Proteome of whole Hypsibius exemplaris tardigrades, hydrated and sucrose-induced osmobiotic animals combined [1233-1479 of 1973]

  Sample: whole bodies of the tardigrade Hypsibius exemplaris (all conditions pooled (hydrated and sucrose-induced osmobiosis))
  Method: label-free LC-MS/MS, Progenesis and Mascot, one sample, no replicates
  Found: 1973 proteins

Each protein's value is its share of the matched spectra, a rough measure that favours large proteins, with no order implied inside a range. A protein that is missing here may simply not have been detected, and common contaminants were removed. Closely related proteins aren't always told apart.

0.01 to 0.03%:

| gene name | description |
| --- | --- |
| A0A0U2RGI7 | Putative mucin-2 |
| BV898_00010 | Peptidylamidoglycolate lyase |
| BV898_00080 | Putative Neural/ectodermal development factor IMP-L2 |
| BV898_00184 | VDE domain-containing protein |
| BV898_00237 | 2-oxoisovalerate dehydrogenase subunit beta, mitochondrial |
| BV898_00305 | Fe2OG dioxygenase domain-containing protein |
| BV898_00506 | Putative Acidic leucine-rich nuclear phosphoprotein 32 family member A |
| BV898_00508 | Transmembrane emp24 domain-containing protein 7 |
| BV898_00587 | Phage tail protein |
| BV898_00599 | Piwi-like protein 1 |
| BV898_00702 | 2-hydroxyacyl-CoA lyase 2 |
| BV898_00738 | Small ubiquitin-related modifier |
| BV898_00831 | GTP cyclohydrolase 1 feedback regulatory protein |
| BV898_00844 | DNA topoisomerase (ATP-hydrolyzing) |
| BV898_01051 | Translation initiation factor eIF-2B subunit beta |
| BV898_01220 | Superoxide dismutase |
| BV898_01351 | Protein transport protein Sec24B |
| BV898_01369 | Long-chain-fatty-acid--CoA ligase |
| BV898_01398 | Virginiamycin B lyase |
| BV898_01471 | EGF-like domain-containing protein |
| BV898_01505 | Beta-galactosidase |
| BV898_01541 | Alanine--glyoxylate aminotransferase 2-like |
| BV898_01629 | Acyl-CoA synthetase short-chain family member 3, mitochondrial |
| BV898_01648 | Transmembrane protein 176B |
| BV898_01670 | H15 domain-containing protein |
| BV898_01683 | GrpE protein homolog |
| BV898_01735 | Putative Thioredoxin, mitochondrial |
| BV898_01768 | Cysteine desulfurase, mitochondrial |
| BV898_01831 | Coproporphyrinogen oxidase |
| BV898_01844 | Mesencephalic astrocyte-derived neurotrophic factor homolog |
| BV898_01846 | Ubiquitin-conjugating enzyme E2-17 kDa |
| BV898_01909 | Ubiquitin carboxyl-terminal hydrolase |
| BV898_01915 | Putative NADH dehydrogenase [ubiquinone] iron-sulfur protein 8, mitochondrial |
| BV898_02002 | Chitin-binding type-2 domain-containing protein |
| BV898_02190 | Cathepsin L |
| BV898_02193 | F-box-like/WD repeat-containing protein TBL1XR1 |
| BV898_02230 | Ras-related GTP-binding protein D |
| BV898_02233 | Thioredoxin-related transmembrane protein 2 |
| BV898_02255 | DnaJ-like protein subfamily B member 11 |
| BV898_02282 | Acyl-CoA dehydrogenase family member 11 |
| BV898_02293 | Putative Gamma-interferon-inducible lysosomal thiol reductase |
| BV898_02310 | Transmembrane protein 231 |
| BV898_02325 | Disintegrin domain-containing protein |
| BV898_02404 | Lipocln_cytosolic_FA-bd_dom domain-containing protein |
| BV898_02418 | Solute carrier family 26 member 6 |
| BV898_02445 | NADH dehydrogenase [ubiquinone] 1 alpha subcomplex subunit 13 |
| BV898_02526 | RRM domain-containing protein |
| BV898_02562 | Putative Pyruvate dehydrogenase protein X component, mitochondrial |
| BV898_02673 | Transcription elongation factor SPT5 |
| BV898_02705 | Aromatic-L-amino-acid decarboxylase |
| BV898_02716 | Velvet domain-containing protein |
| BV898_02905 | Putative WW domain-binding protein 2 |
| BV898_02957 | Protein MEMO1 |
| BV898_03109 | Putative Granulin |
| BV898_03137 | Beta-N-acetylhexosaminidase |
| BV898_03217 | Putative Transmembrane protease serine 6 |
| BV898_03224 | HYR domain-containing protein |
| BV898_03271 | 3-hydroxyacyl-CoA dehydrogenase type-2 |
| BV898_03311 | Lysosomal Pro-X carboxypeptidase |
| BV898_03359 | Cytochrome P450 18a1 |
| BV898_03574 | NFU1 iron-sulfur cluster scaffold homolog, mitochondrial |
| BV898_03592 | Putative La-related protein |
| BV898_03629 | Small nuclear ribonucleoprotein E |
| BV898_03678 | TBC1 domain family member 15 |
| BV898_03690 | Alkaline phosphatase |
| BV898_03691 | Ras-related protein Rab-21 |
| BV898_03692 | Mitochondrial glutamate carrier 1 |
| BV898_03749 | Pyrroline-5-carboxylate reductase |
| BV898_03829 | NADH dehydrogenase [ubiquinone] 1 beta subcomplex subunit 9 |
| BV898_03866 | 3-hydroxyisobutyryl-CoA hydrolase, mitochondrial |
| BV898_03871 | Glutenin, low molecular weight subunit |
| BV898_03910 | MICOS complex subunit MIC10 |
| BV898_03939 | Putative Endothelial differentiation-related factor 1-like protein |
| BV898_03981 | Ribosome maturation protein SBDS |
| BV898_03982 | Mevalonate kinase |
| BV898_04013 | DUF2807 domain-containing protein |
| BV898_04079 | Putative Prohormone-3 |
| BV898_04144 | Regulator of microtubule dynamics protein 1 |
| BV898_04182 | Myosin light chain kinase, smooth muscle |
| BV898_04238 | RRM domain-containing protein |
| BV898_04268 | Clustered mitochondria protein-like protein |
| BV898_04290 | Mitotic checkpoint protein BUB3 |
| BV898_04292 | Carnitine O-palmitoyltransferase 2, mitochondrial |
| BV898_04648 | RRM domain-containing protein |
| BV898_04687 | DnaJ-like protein subfamily A member 2 |
| BV898_04709 | L-fucose kinase |
| BV898_04728 | Uncharacterized protein |
| BV898_04749 | Protein unc-45 homolog B |
| BV898_04756 | Lipoprotein |
| BV898_04843 | NADH dehydrogenase [ubiquinone] 1 beta subcomplex subunit 7 |
| BV898_04884 | Cytochrome b-c1 complex subunit 9 |
| BV898_04893 | E3 ubiquitin-protein ligase UBR4 |
| BV898_04909 | Putative Far upstream element-binding protein 3 |
| BV898_04951 | Epoxide hydrolase |
| BV898_05246 | GST N-terminal domain-containing protein |
| BV898_05266 | Putative Neuferricin |
| BV898_05483 | NAD(P)-bd_dom domain-containing protein |
| BV898_05606 | Hemerythrin-like protein |
| BV898_05721 | Putative Aminoacyl tRNA synthase complex-interacting multifunctional protein 2 |
| BV898_05738 | Very-long-chain 3-oxoacyl-CoA reductase |
| BV898_05862 | Secreted protein |
| BV898_05892 | Cubilin |
| BV898_06108 | Glucose-6-phosphate |
| BV898_06138 | Sialate O-acetylesterase |
| BV898_06149 | Methylglutaconyl-CoA hydratase, mitochondrial |
| BV898_06157 | Putative Maltase 2 |
| BV898_06176 | Serpin B8 |
| BV898_06227 | Minor histocompatibility antigen H13 |
| BV898_06285 | Thyroglobulin type-1 domain-containing protein |
| BV898_06294 | DUF937 domain-containing protein |
| BV898_06399 | Putative Apolipoprotein D |
| BV898_06422 | Fibroblast growth factor receptor 2 |
| BV898_06459 | Ferrochelatase |
| BV898_06478 | Putative Testicular acid phosphatase-like protein |
| BV898_06540 | Protein CASC3 |
| BV898_06565 | Dystrophin |
| BV898_06603 | HIV Tat-specific factor 1 |
| BV898_06609 | Signal peptidase complex subunit 3 |
| BV898_06773 | Putative Myotrophin |
| BV898_06789 | Protein kinase C and casein kinase II substrate protein 3 |
| BV898_06797 | Transporter |
| BV898_06804 | Splicing factor 3B subunit 1 |
| BV898_06915 | Barwin domain-containing protein |
| BV898_06948 | Dihydrofolate reductase |
| BV898_06951 | eIF-2B GDP-GTP exchange factor subunit epsilon |
| BV898_07040 | 3-oxo-5-alpha-steroid 4-dehydrogenase (NADP(+)) |
| BV898_07058 | Putative Dehydrogenase/reductase SDR family member 11 |
| BV898_07130 | Secreted protein |
| BV898_07184 | Mitofusin-2 |
| BV898_07192 | Neurobeachin |
| BV898_07209 | AP-2 complex subunit mu |
| BV898_07262 | Acyloxyacyl hydrolase |
| BV898_07273 | Long-chain fatty acid transport protein 4 |
| BV898_07292 | RNA-binding (RRM/RBD/RNP motifs) family protein |
| BV898_07314 | L-galactose dehydrogenase |
| BV898_07417 | Chitin-binding type-2 domain-containing protein |
| BV898_07519 | VWFA domain-containing protein |
| BV898_07646 | HMA domain-containing protein |
| BV898_07696 | Actin-related protein 2/3 complex subunit 5 |
| BV898_07745 | DUF1583 domain-containing protein |
| BV898_07816 | KfrA_N domain-containing protein |
| BV898_07819 | Adenosine kinase |
| BV898_07823 | Putative Synapse-associated protein 1 |
| BV898_07964 | Putative Charged multivesicular body protein 4b |
| BV898_08042 | Putative Retinol dehydrogenase 13 |
| BV898_08065 | Pirin-like protein |
| BV898_08078 | Putative Heterogeneous nuclear ribonucleoprotein Q |
| BV898_08083 | RNA-binding protein 8A |
| BV898_08092 | WD repeat-containing protein 61 |
| BV898_08109 | DnaJ-like protein subfamily C member 13 |
| BV898_08119 | U1 small nuclear ribonucleoprotein 70 kDa |
| BV898_08182 | Chitin-binding type-2 domain-containing protein |
| BV898_08191 | Chitin-binding type-2 domain-containing protein |
| BV898_08327 | Putative Insulin-like growth factor-binding protein complex acid labile subunit |
| BV898_08375 | Angiotensin-converting enzyme |
| BV898_08445 | Transmembrane protein 120-like protein |
| BV898_08568 | Alkylglycerone-phosphate synthase |
| BV898_08585 | Bulb-type lectin domain-containing protein |
| BV898_08640 | IST1 homolog |
| BV898_08656 | Putative Polyadenylate-binding protein 2 |
| BV898_08760 | Putative Calmodulin-5/6/7/8 |
| BV898_08772 | Putative MAM and LDL-receptor class A domain-containing protein 1 |
| BV898_08965 | Putative Arylacetamide deacetylase |
| BV898_09001 | Ryanodine receptor |
| BV898_09131 | Translation initiation factor eIF-2B subunit gamma |
| BV898_09157 | Putative CDK5RAP3-like protein |
| BV898_09205 | Phosphodiesterase |
| BV898_09292 | Mitochondrial pyruvate carrier |
| BV898_09364 | Squamous cell carcinoma antigen recognized by T-cells 3 |
| BV898_09402 | Trans-1,2-dihydrobenzene-1,2-diol dehydrogenase |
| BV898_09429 | Thyroglobulin type-1 domain-containing protein |
| BV898_09433 | Alpha-L-fucosidase |
| BV898_09435 | Serine/threonine-protein kinase VRK1 |
| BV898_09465 | Putative Translocon-associated protein subunit beta |
| BV898_09570 | Beta-hexosaminidase |
| BV898_09585 | Nitrilase and fragile histidine triad fusion protein NitFhit |
| BV898_09640 | Small nuclear ribonucleoprotein-associated protein |
| BV898_09852 | WAP domain-containing protein |
| BV898_10040 | UDP-glucuronosyltransferase |
| BV898_10041 | UDP-glucuronosyltransferase |
| BV898_10074 | Serine/threonine-protein phosphatase 2A activator |
| BV898_10120 | Putative Peflin |
| BV898_10184 | Leucine carboxyl methyltransferase 1 |
| BV898_10244 | Putative Glutathione S-transferase 1 |
| BV898_10335 | Putative Dynactin subunit 2 |
| BV898_10367 | RRM domain-containing protein |
| BV898_10369 | AP-1 complex subunit mu-1 |
| BV898_10586 | N-acetylneuraminate lyase |
| BV898_10644 | Ras-related protein Rab-18-B |
| BV898_10665 | Solute carrier family 15 member 2 |
| BV898_10706 | Golgi resident protein GCP60 |
| BV898_10713 | Tetraspanin |
| BV898_10733 | L-threonine ammonia-lyase |
| BV898_10853 | Ribokinase |
| BV898_10897 | Aspartate aminotransferase |
| BV898_10966 | Apolipophorin |
| BV898_10974 | Lipoprotein |
| BV898_10977 | Putative Tumor suppressor p53-binding protein 1 |
| BV898_11088 | Transmembrane protein |
| BV898_11212 | Putative Sulfotransferase 1C2 |
| BV898_11274 | Ubiquitin-like modifier-activating enzyme ATG7 |
| BV898_11352 | Serine/threonine-protein phosphatase PGAM5, mitochondrial |
| BV898_11571 | Acyltransferase |
| BV898_11691 | Putative Heterochromatin-associated protein MENT |
| BV898_11795 | Uncharacterized protein |
| BV898_11891 | Putative Transmembrane emp24 domain-containing protein 1 |
| BV898_11900 | Secreted protein |
| BV898_11992 | ZP domain-containing protein |
| BV898_12041 | Putative Heterogeneous nuclear ribonucleoprotein H |
| BV898_12077 | Mitochondrial-processing peptidase subunit alpha |
| BV898_12104 | 60S ribosomal protein L34 |
| BV898_12190 | Putative glutathione S-transferase 6 |
| BV898_12286 | Complex I-B17 |
| BV898_12290 | Ester hydrolase C11orf54-like protein |
| BV898_12314 | Putative Sequestosome-1 |
| BV898_12602 | Putative E3 SUMO-protein ligase RanBP2 |
| BV898_12624 | Ribosome biogenesis protein WDR12 homolog |
| BV898_12644 | Valine--tRNA ligase |
| BV898_12734 | Basement membrane-specific heparan sulfate proteoglycan core protein-like |
| BV898_12744 | RNA-binding protein Nova-1 |
| BV898_12808 | Apoptosis-inducing factor 1, mitochondrial |
| BV898_12865 | 5.3 kDa protein |
| BV898_12868 | MAM domain-containing protein |
| BV898_13013 | Zeta-crystallin |
| BV898_13070 | Putative Apoptotic chromatin condensation inducer in the nucleus |
| BV898_13141 | Cytochrome P450 2U1 |
| BV898_13253 | Coatomer subunit epsilon |
| BV898_13380 | Secreted protein |
| BV898_13424 | Uncharacterized protein |
| BV898_13596 | Trehalase |
| BV898_13623 | Fasciclin-1 |
| BV898_13626 | Integrin-linked protein kinase-like protein pat-4 |
| BV898_13656 | NADH dehydrogenase [ubiquinone] iron-sulfur protein 7, mitochondrial |
| BV898_13685 | Cytochrome P450 2J2 |
| BV898_13706 | ATP-binding cassette sub-family G member 2 |
| BV898_13796 | Poly(U)-binding-splicing factor half pint |
| BV898_13844 | RNA-binding protein |
| BV898_13854 | Putative Thiosulfate sulfurtransferase |
| BV898_13953 | small monomeric GTPase |
| BV898_13977 | Putative 3-oxoacyl-[acyl-carrier-protein] reductase FabG |
| BV898_14009 | NADH dehydrogenase [ubiquinone] 1 alpha subcomplex subunit 12 |
| BV898_14146 | DUF362 domain-containing protein |
| BV898_14173 | Nuclear receptor-binding protein |
| BV898_14182 | 5'-AMP-activated protein kinase subunit beta-1 |
| BV898_14260 | Phosphatidate cytidylyltransferase |
| EIF6 | Eukaryotic translation initiation factor 6 |
| LSM3 | U6 snRNA-associated Sm-like protein LSm3 |